DDX52, RNA helicase in Sus scrofa [A0A8D1X1X7]

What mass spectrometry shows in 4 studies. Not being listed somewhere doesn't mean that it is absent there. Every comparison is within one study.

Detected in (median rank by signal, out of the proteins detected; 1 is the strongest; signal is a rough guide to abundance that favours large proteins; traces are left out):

- granulosa cells; no. 2100 of 3100 (1 study)
- pancreatic ductal organoids; no. 3900 of 8300 (1 study)
- anterior pituitary cells; no. 3600 of 6400 (1 study)
- pancreas; no. 4700 of 6900 (1 study)